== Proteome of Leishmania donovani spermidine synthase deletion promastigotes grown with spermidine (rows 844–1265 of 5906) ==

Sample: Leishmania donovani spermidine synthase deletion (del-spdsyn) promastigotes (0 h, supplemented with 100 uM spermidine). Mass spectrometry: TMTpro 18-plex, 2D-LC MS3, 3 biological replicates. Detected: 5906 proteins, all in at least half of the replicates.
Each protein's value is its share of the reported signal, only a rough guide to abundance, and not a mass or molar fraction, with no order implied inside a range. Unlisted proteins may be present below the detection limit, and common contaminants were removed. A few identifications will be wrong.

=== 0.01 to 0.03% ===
• LDBPK_010500 Beta_elim_lyase domain-containing protein
• LDBPK_010540 Long chain fatty acid CoA ligase, putative
• LDBPK_010590 Sidoreflexin
• LDBPK_010640 EF-hand domain-containing protein
• LDBPK_010670 Mitochondrial processing peptide beta subunit, putative
• LDBPK_020070 Uncharacterized protein
• LDBPK_020420 Uncharacterized protein
• LDBPK_020640 Mitochondrial carrier protein, putative
• LDBPK_030030 D-3-phosphoglycerate dehydrogenase-like protein
• LDBPK_030040 Alanine--glyoxylate transaminase
• LDBPK_030130 Uncharacterized protein
• LDBPK_030620 Uncharacterized protein
• LDBPK_030690 tRNA_edit domain-containing protein
• LDBPK_040070 DNA topoisomerase type IB small subunit
• LDBPK_040230 GRAM domain-containing protein
• LDBPK_040630 Uncharacterized protein
• LDBPK_040810 BRCT domain-containing protein
• LDBPK_040940 Chaperone protein DNAj, putative
• LDBPK_041000 Uncharacterized protein
• LDBPK_041040 Acyltransferase-like protein, copy 1
• LDBPK_050180 Dihydrolipoamide acetyltransferase component of pyruvate dehydrogenase complex
• LDBPK_050490 Uncharacterized protein
• LDBPK_051040 Stomatin-like protein
• LDBPK_051140 V-type proton ATPase subunit
• LDBPK_051190 Prefoldin subunit, putative
• LDBPK_060270 Uncharacterized protein
• LDBPK_060350 NAD(P)-dependent steroid dehydrogenase-like protein
• LDBPK_060670 Lanosterol synthase, putative
• LDBPK_060910 Acyl-coenzyme a dehydrogenase, putative
• LDBPK_060990 Cell cycle associated protein MOB1, putative
• LDBPK_061220 Protein kinase, putative
• LDBPK_070350 Serine/threonine-protein phosphatase 2A activator
• LDBPK_070430 Acetylornithine deacetylase
• LDBPK_070450 Uncharacterized protein
• LDBPK_070910 Flavoprotein subunit-like protein
• LDBPK_071320 Peptide-methionine (S)-S-oxide reductase
• LDBPK_080210 Endo/exonuclease/phosphatase domain-containing protein
• LDBPK_080430 Uncharacterized protein
• LDBPK_080520 Ribose-phosphate pyrophosphokinase, putative
• LDBPK_080960 Cathepsin L-like protease
• LDBPK_090230 Uncharacterized protein
• LDBPK_090380 Heat shock protein HslVU, ATPase subunit HslU, putative
• LDBPK_090430 VTC domain family protein
• LDBPK_090990 Uncharacterized protein
• LDBPK_091110 MSP domain-containing protein
• LDBPK_091600 Uncharacterized protein
• LDBPK_100070 Dehydrogenase-like protein
• LDBPK_100110 C2 NT-type domain-containing protein
• LDBPK_100150 Nucleoside phosphatase, putative
• LDBPK_100200 Mitogen-activated protein kinase, putative
• LDBPK_100330 Protein transport protein SEC23
• LDBPK_100420 Folate/biopterin transporter, putative
• LDBPK_100840 DFRP_C domain-containing protein
• LDBPK_101240 TPH domain-containing protein
• LDBPK_101250 Rab1 small GTP-binding protein, putative
• LDBPK_110400 Tubulin-tyrsoine ligase-like protein
• LDBPK_110580 Tetratricopeptide repeat (TPR) protein
• LDBPK_110710 ATPase ASNA1 homolog
• LDBPK_110830 Uncharacterized protein
• LDBPK_110890 Leucine Rich repeat family protein
• LDBPK_110910 ATPase, putative
• LDBPK_111050 Pretranslocation protein, alpha subunit, putative
• LDBPK_120200 Glyoxalase II, putative
• LDBPK_120300 NOT2_3_5 domain-containing protein
• LDBPK_120350 3'-nucleotidase/nuclease, putative
• LDBPK_120850 Arginine N-methyltransferase-like protein
• LDBPK_130260 N-acetyltransferase subunit ARD1, putative
• LDBPK_130530 Importin N-terminal domain-containing protein
• LDBPK_130570 Peptidase_M24 domain-containing protein
• LDBPK_130600 Arf-GAP domain-containing protein
• LDBPK_130950 Uncharacterized protein
• LDBPK_131330 Tcp10_C domain-containing protein
• LDBPK_131510 Uncharacterized protein
• LDBPK_131530 Ran-binding protein 1, putative
• LDBPK_131580 AAA domain-containing protein
• LDBPK_140280 CCHC-type domain-containing protein
• LDBPK_140350 Threonine synthase, putative
• LDBPK_140500 Amastin surface glycofamily protein
• LDBPK_140580 Guanine nucleotide-binding protein subunit beta-like protein
• LDBPK_140670 Elongation of fatty acids protein
• LDBPK_140680 Elongation of fatty acids protein
• LDBPK_140860 Uncharacterized protein
• LDBPK_140970 Glutathione synthetase
• LDBPK_141030 Phosphoribulokinase/uridine kinase domain-containing protein
• LDBPK_141130 Dynein heavy chain, putative
• LDBPK_141140 Protein kinase, putative
• LDBPK_141460 Tyrosyl-tRNA synthetase, putative
• LDBPK_141530 WD domain, G-beta repeat family protein
• LDBPK_150050 NADH-cytochrome b5 reductase
• LDBPK_150060 MIF4G domain-containing protein
• LDBPK_150810 Protein kinase, putative
• LDBPK_150820 Uncharacterized protein
• LDBPK_150840 Uncharacterized protein
• LDBPK_150950 ATP-binding cassette protein subfamily G, member 4, putative
• LDBPK_151030 Ubiquitin-like modifier-activating enzyme 5
• LDBPK_151050 Succinate dehydrogenase, putative
• LDBPK_151320 Ubiquitin hydrolase, putative
• LDBPK_151340 MIF4G domain-containing protein
• LDBPK_160120 APH domain-containing protein
• LDBPK_160150 Eukaryotic translation initiation factor 1A, putative
• LDBPK_160170 50S ribosomal protein L17, putative
• LDBPK_160450 Fucose kinase, putative
• LDBPK_160540 Dihydroorotate dehydrogenase (fumarate)
• LDBPK_161230 Coatomer subunit delta
• LDBPK_161420 DNA-directed RNA polymerase
• LDBPK_161430 Amidase domain-containing protein
• LDBPK_161700 Eukaryotic translation initiation factor 4 gamma, putative
• LDBPK_170250 Peptidase t, putative
• LDBPK_170310 Uncharacterized protein
• LDBPK_170330 Histone H2A
• LDBPK_170610 RNA-binding protein, putative
• LDBPK_170690 Uncharacterized protein
• LDBPK_171210 Kinesin, putative
• LDBPK_171380 Uncharacterized protein
• LDBPK_171520 Ubiquitinyl hydrolase 1
• LDBPK_171530 Zinc-finger protein ZPR1, putative
• LDBPK_180220 RNA-binding protein, putative
• LDBPK_180280 Uncharacterized protein
• LDBPK_180300 NTF2 domain-containing protein
• LDBPK_180460 Tubulin-folding cofactor B
• LDBPK_180780 DNA-directed RNA polymerases II, putative
• LDBPK_180890 Rab7 GTP binding protein, putative
• LDBPK_180940 Uncharacterized protein
• LDBPK_181100 Phosphodiesterase
• LDBPK_181230 Prolyl-tRNA synthetase, putative
• LDBPK_181400 Pumilio protein, putative
• LDBPK_181600 Noc2p_family_putative/Pfam:PF03715
• LDBPK_181640 Uncharacterized protein
• LDBPK_181660 Glutamate--cysteine ligase
• LDBPK_190080 Uncharacterized protein
• LDBPK_190100 Clathrin light chain
• LDBPK_190230 GN3L_Grn1 domain-containing protein
• LDBPK_190290 RNA binding protein, putative
• LDBPK_190330 Uncharacterized protein
• LDBPK_190630 Histone H3 variant, putative
• LDBPK_190650 SURP motif domain-containing protein
• LDBPK_190700 Kinesin, putative
• LDBPK_190790 Signal recognition particle subunit SRP72
• LDBPK_190920 Peptidylprolyl isomerase
• LDBPK_190970 4-coumarate:coa ligase-like protein
• LDBPK_191270 PHB domain-containing protein
• LDBPK_191280 PHB domain-containing protein
• LDBPK_191580 Guanine nucleotide-binding protein subunit beta-like protein
• LDBPK_200260 Uncharacterized protein
• LDBPK_200300 Enkurin domain-containing protein
• LDBPK_200710 rRNA biogenesis protein-like protein
• LDBPK_200750 Uncharacterized protein
• LDBPK_201790 Uncharacterized protein
• LDBPK_210440 DUF667 domain-containing protein
• LDBPK_210660 Uncharacterized protein
• LDBPK_210670 RNA helicase, putative
• LDBPK_210830 Uncharacterized protein
• LDBPK_210920 Plectin
• LDBPK_211150 tRNA_edit domain-containing protein
• LDBPK_211320 Cell division protein kinase 2
• LDBPK_211420 Ribosomal protein L1p/L10e family protein
• LDBPK_211670 2-oxoisovalerate dehydrogenase subunit alpha
• LDBPK_212190 60S ribosomal protein L37a
• LDBPK_220080 Uncharacterized protein
• LDBPK_220310 40S ribosomal protein S15, putative
• LDBPK_220330 N-acetyltransferase domain-containing protein
• LDBPK_220600 NADH-cytochrome b5 reductase
• LDBPK_221110 Ribonucleoside-diphosphate reductase small chain, putative
• LDBPK_221260 Centrin, putative
• LDBPK_221280 Peptidylprolyl isomerase
• LDBPK_221470 ASH domain-containing protein
• LDBPK_230060 Peptidyl-prolyl cis-trans isomerase
• LDBPK_230290 ABC-thiol transporter
• LDBPK_230430 ATP-binding cassette protein subfamily G, member 5, putative
• LDBPK_230470 Aldose 1-epimerase-like protein
• LDBPK_230980 Actin interacting protein-like protein
• LDBPK_231400 Coronin
• LDBPK_231610 Elongator complex protein 3
• LDBPK_231730 Adenylate kinase
• LDBPK_231880 Pyridoxal phosphate homeostasis protein
• LDBPK_240100 Enkurin domain-containing protein
• LDBPK_240120 Guanine nucleotide-binding protein beta subunit-like protein
• LDBPK_240180 Uncharacterized protein
• LDBPK_240650 Kinesin-like protein
• LDBPK_240710 Hypothetical predicted multi-pass transmembrane protein
• LDBPK_241050 Dynein light chain, putative
• LDBPK_241240 Translation factor sui1, putative
• LDBPK_241710 Fatty acyl-CoA reductase
• LDBPK_241910 Lysophospholipase, putative
• LDBPK_250170 Cleavage and polyadenylation specificity factor subunit 2
• LDBPK_250420 SUI1 domain-containing protein
• LDBPK_250440 Guanine nucleotide-binding protein subunit beta-like protein
• LDBPK_250540 ATP-binding cassette protein subfamily B, member 1, putative
• LDBPK_250680 Epsin, putative
• LDBPK_250990 Tubulin gamma chain
• LDBPK_251380 Protein transport protein Sec24C, putative
• LDBPK_251470 Uncharacterized protein
• LDBPK_251500 S5A_REDUCTASE domain-containing protein
• LDBPK_251520 EF-hand domain-containing family member C2
• LDBPK_252170 Uncharacterized protein
• LDBPK_252300 Uncharacterized protein
• LDBPK_260040 Glycine cleavage system P protein
• LDBPK_260620 Cilia- and flagella-associated protein 61 N-terminal domain-containing protein
• LDBPK_260800 Uncharacterized protein
• LDBPK_261020 Peptidase M28 domain-containing protein
• LDBPK_261040 RRM domain-containing protein
• LDBPK_261290 Uncharacterized protein
• LDBPK_261680 Sphingolipid 4-desaturase
• LDBPK_262380 Sec1 family transport protein, putative
• LDBPK_262430 Uncharacterized protein
• LDBPK_262510 Uncharacterized protein
• LDBPK_262730 6-phosphogluconolactonase
• LDBPK_270040 CAAX prenyl protease
• LDBPK_270430 Ribokinase
• LDBPK_270880 Uncharacterized protein
• LDBPK_270940 Vesicle-fusing ATPase
• LDBPK_271220 Uncharacterized protein
• LDBPK_271370 Proteasome regulatory non-ATP-ase subunit 3, putative
• LDBPK_271530 Uncharacterized protein
• LDBPK_271720 NUP-1 protein
• LDBPK_271750 Paraflagellar rod protein-like protein
• LDBPK_271870 Dpy-30 motif family protein
• LDBPK_271900 Putative rRNA methyltransferase
• LDBPK_271920 GMP_PDE_delta domain-containing protein
• LDBPK_272010 Uncharacterized protein
• LDBPK_272020 RNA-binding protein, putative
• LDBPK_272090 Guanine nucleotide-binding protein subunit beta-like protein
• LDBPK_272340 TPR-repeat protein, putative
• LDBPK_272430 Pre-mRNA-processing factor 19
• LDBPK_280210 Histone H2B
• LDBPK_280470 Rrp44p homologue, putative
• LDBPK_280520 Sacchrp_dh_NADP domain-containing protein
• LDBPK_281020 Archaic translocase outer mitochondrial membrane 46 kDa subunit
• LDBPK_281040 Uncharacterized protein
• LDBPK_281460 Haloacid dehalogenase-like hydrolase-like protein
• LDBPK_281490 Haloacid dehalogenase-like hydrolase-like protein
• LDBPK_281540 DNA polymerase kappa
• LDBPK_281660 ATP-dependent RNA helicase eIF4A
• LDBPK_281900 DNA topoisomerase
• LDBPK_282000 Bms1-type G domain-containing protein
• LDBPK_282310 Methyltransf_25 domain-containing protein
• LDBPK_282350 Mannosyl-oligosaccharide glucosidase
• LDBPK_282780 Splicing factor 3B subunit 1, putative
• LDBPK_282930 Uncharacterized protein
• LDBPK_283040 Heat shock protein 70, putative
• LDBPK_290090 Ras-like small GTPases, putative
• LDBPK_290230 Protein transport protein Sec24A, putative
• LDBPK_290280 Uncharacterized protein
• LDBPK_290710 RNA-binding protein, putative
• LDBPK_291120 Uncharacterized protein
• LDBPK_291510 RNA binding protein, putative
• LDBPK_292300 Membrane-associated protein
• LDBPK_292410 Ubiquitin carboxyl-terminal hydrolase
• LDBPK_292420 Enoyl-CoA hydratase/isomerase-like protein
• LDBPK_292450 Uncharacterized protein
• LDBPK_292550 Phosphodiesterase
• LDBPK_292610 Vesicle-fusing ATPase
• LDBPK_292650 SAM_MT_RSMB_NOP domain-containing protein
• LDBPK_292870 Uncharacterized protein
• LDBPK_292910 Inosine-adenosine-guanosine-nucleoside hydrolase, putative
• LDBPK_292940 RRM domain-containing protein
• LDBPK_300170 2-hydroxy-3-oxopropionate reductase, putative
• LDBPK_300600 Uncharacterized protein
• LDBPK_300850 Rac serine-threonine kinase, putative
• LDBPK_300920 Surface protein amastin, putative
• LDBPK_301030 p22 protein, putative
• LDBPK_301170 RNA-binding protein, putative
• LDBPK_301510 Kinesin, putative
• LDBPK_301680 CRAL-TRIO domain-containing protein
• LDBPK_301760 TOG domain-containing protein
• LDBPK_301970 C2H2 type zinc-finger (2 copies), putative
• LDBPK_302830 Chaperonin HSP60/CNP60, putative
• LDBPK_302870 Uncharacterized protein
• LDBPK_302910 Uncharacterized protein
• LDBPK_303120 Homoserine kinase, putative
• LDBPK_303210 Meiosis-specific nuclear structural protein 1
• LDBPK_303440 CAS/CSE/importin domain protein, putative
• LDBPK_303460 Guanine nucleotide-binding protein subunit beta-like protein
• LDBPK_303510 Uncharacterized protein
• LDBPK_303750 Tetratricopeptide repeat family protein
• LDBPK_303780 60S acidic ribosomal protein P2, putative
• LDBPK_310060 Peptidyl-prolyl cis-trans isomerase
• LDBPK_310100 Uncharacterized protein
• LDBPK_310530 J domain-containing protein
• LDBPK_310670 Mitochondrial RNA binding protein, putative
• LDBPK_310950 Sodium stibogluconate resistance protein, putative
• LDBPK_310980 Uncharacterized protein
• LDBPK_311000 Uncharacterized protein
• LDBPK_311010 Uncharacterized protein
• LDBPK_311110 GOLD domain-containing protein
• LDBPK_311130 N-acyl-L-amino acid amidohydrolase, putative
• LDBPK_311150 Monoglyceride lipase, putative
• LDBPK_311600 Cytochrome c oxidase VIII (COX VIII), putative
• LDBPK_312000 Tryparedoxin-like protein
• LDBPK_312230 ARM-like helical domain-containing protein
• LDBPK_312340 Uncharacterized protein
• LDBPK_312380 3'-nucleotidase/nuclease, putative
• LDBPK_312710 2-oxoglutarate dehydrogenase, e3 component, lipoamidedehydrogenase-like protein
• LDBPK_312720 Acetoin dehydrogenase e3 component-like protein
• LDBPK_312980 Aldehyde reductase, putative
• LDBPK_313160 Uncharacterized protein
• LDBPK_313290 Cilia- and flagella-associated protein 43
• LDBPK_313300 Protein kinase, putative
• LDBPK_320220 Rtt106 domain-containing protein
• LDBPK_320240 Dynein light chain
• LDBPK_320400 Proteasome regulatory non-ATP-ase subunit 8, putative
• LDBPK_320470 Prostaglandin f synthase, putative
• LDBPK_320550 Profilin
• LDBPK_321010 Ubiquitin-conjugating enzyme protein, putative
• LDBPK_321130 Small nuclear ribonucleoprotein, putative
• LDBPK_321420 RNA guanylyltransferase, putative
• LDBPK_321570 ATP-dependent zinc metallopeptidase, putative
• LDBPK_321830 Uncharacterized protein
• LDBPK_321910 Superoxide dismutase
• LDBPK_321940 Chaperonin HSP60, mitochondrial, putative
• LDBPK_322020 Uncharacterized protein
• LDBPK_322050 Heat shock protein-like protein, putative
• LDBPK_322180 Uncharacterized protein
• LDBPK_322350 Small nuclear ribonucleoprotein component-like protein
• LDBPK_322790 SpoU_methylase domain-containing protein
• LDBPK_323040 Uncharacterized protein
• LDBPK_323070 Uncharacterized protein
• LDBPK_323320 Ribosomal protein L3, putative
• LDBPK_323410 Uncharacterized protein
• LDBPK_323460 Glucosamine-6-phosphate isomerase
• LDBPK_323770 Uncharacterized protein
• LDBPK_323930 Kinetoplast DNA-associated protein, putative
• LDBPK_330630 BRE1 E3 ubiquitin ligase family protein
• LDBPK_330870 2,4-dienoyl-coa reductase fadh1, putative
• LDBPK_331260 AAA domain-containing protein
• LDBPK_331410 Cysteine conjugate beta-lyase, aminotransferase-like protein
• LDBPK_331690 Short chain dehydrogenase family protein
• LDBPK_331800 Transcription activator
• LDBPK_331850 Macrophage migration inhibitory factor-like protein
• LDBPK_331970 Nucleolar GTP-binding protein 1
• LDBPK_332270 Guanine nucleotide-binding protein subunit beta-like protein
• LDBPK_332400 Uncharacterized protein
• LDBPK_332430 UDP-glucose 4-epimerase
• LDBPK_332700 Aminopeptidase, putative
• LDBPK_332870 MRB1-associated protein
• LDBPK_332950 Transcription elongation factor-like protein
• LDBPK_333250 Holliday-junction resolvase-like of SPT6/SH2 domain containing protein
• LDBPK_333340 Small nuclear ribonucleoprotein Sm D2
• LDBPK_333390 H1 histone-like protein
• LDBPK_340150 Malate dehydrogenase
• LDBPK_340410 Uncharacterized protein
• LDBPK_340430 Uncharacterized protein
• LDBPK_340500 Calcium channel protein, putative
• LDBPK_340700 Uncharacterized protein
• LDBPK_340790 Uncharacterized protein
• LDBPK_340910 60S ribosomal protein L13a, putative
• LDBPK_341110 Uracil phosphoribosyltransferase, putative
• LDBPK_341260 Uncharacterized protein
• LDBPK_341360 NLI-interacting factor, putative
• LDBPK_341590 Uncharacterized protein
• LDBPK_341960 Thioredoxin domain-containing protein
• LDBPK_342780 EF-hand domain-containing protein
• LDBPK_342810 DM10 domain-containing protein
• LDBPK_342870 Uncharacterized protein
• LDBPK_343160 Glucose-6-phosphate 1-epimerase
• LDBPK_343450 Transmembrane 9 superfamily member
• LDBPK_343500 Uncharacterized protein
• LDBPK_343670 Small nuclear ribonucleoprotein Sm D3
• LDBPK_343750 Non-specific serine/threonine protein kinase
• LDBPK_343900 Casc1_N domain-containing protein
• LDBPK_344180 Cell differentiation protein-like protein
• LDBPK_350050 2-oxoisovalerate dehydrogenase beta subunit, mitochondrial, putative
• LDBPK_350130 ADP-ribosylation factor, putative
• LDBPK_350190 FCP1 homology domain-containing protein
• LDBPK_350680 DRIM domain-containing protein
• LDBPK_350780 CBS domain protein, conserved
• LDBPK_350970 PSP1 C-terminal domain-containing protein
• LDBPK_351070 Protein kinase, putative
• LDBPK_351160 Dolichyl-diphosphooligosaccharide--protein glycotransferase
• LDBPK_351270 AAA domain-containing protein
• LDBPK_351760 Pru domain-containing protein
• LDBPK_351980 U3 small nucleolar RNA-associated protein 6, putative
• LDBPK_352320 ATP-dependent RNA helicase-like protein
• LDBPK_352380 Uncharacterized protein
• LDBPK_352450 WD domain, G-beta repeat family protein
• LDBPK_352600 Cytochrome P450 reductase, putative
• LDBPK_353030 Chaperone protein DNAj, putative
• LDBPK_353130 Glycerol kinase
• LDBPK_353210 Riboflavin kinase
• LDBPK_353420 Uncharacterized protein
• LDBPK_353560 Structural maintenance of chromosomes protein
• LDBPK_353670 Iron-sulfur cluster assembly protein, putative
• LDBPK_353730 Ribulose-phosphate 3-epimerase, putative
• LDBPK_353930 Calmodulin-like protein
• LDBPK_353940 Uncharacterized protein
• LDBPK_354030 4E-interacting protein, putative
• LDBPK_354050 Protein kinase, putative
• LDBPK_354060 Protein kinase A catalytic subunit isoform 1
• LDBPK_354120 EF-hand domain-containing protein
• LDBPK_354370 Hypothetical_protein_conserved
• LDBPK_354460 TAX-1
• LDBPK_354760 Parkin co-regulated family protein
• LDBPK_354770 MCAK-like kinesin, putative
• LDBPK_354870 BRCA1 C Terminus (BRCT) domain containing protein, putative
• LDBPK_355000 C3H1-type domain-containing protein
• LDBPK_360240 Dolichol-phosphate mannosyltransferase subunit 1
• LDBPK_360510 Uncharacterized protein
• LDBPK_360530 DNAJ domain protein, putative
• LDBPK_360560 Protein phosphatase 2C-like protein
• LDBPK_360610 Uncharacterized protein
• LDBPK_360620 Elongation factor G, mitochondrial
• LDBPK_361460 Cilia- and flagella-associated protein 36
• LDBPK_362010 Uncharacterized protein
• LDBPK_362400 Uncharacterized protein
• LDBPK_362550 Dipeptidyl-peptidase 8-like serine peptidase, putative
• LDBPK_362640 Nuclear pore protein
• LDBPK_362720 Membrane-bound acid phosphatase 2, putative
• LDBPK_362850 Mitochondrial ATP-dependent zinc metallopeptidase, putative
• LDBPK_363430 60S ribosomal protein L22, putative
• LDBPK_363620 NIPSNAP domain-containing protein
• LDBPK_363730 Signal recognition particle receptor like protein, putative
• LDBPK_363780 EF-hand domain-containing protein
• LDBPK_364040 Uncharacterized protein
• LDBPK_364540 C2 domain family protein
• LDBPK_365160 Methylthioribose-1-phosphate isomerase
• LDBPK_365360 Uncharacterized protein
• LDBPK_365370 VHS domain-containing protein
• LDBPK_365520 Uncharacterized protein
• LDBPK_366130 Paraflagellar rod component
• LDBPK_366290 Cilia- and flagella-associated protein 206
• LDBPK_366420 RanBD1 domain-containing protein
• LDBPK_367220 Nuclear pore complex protein (NUP155), putative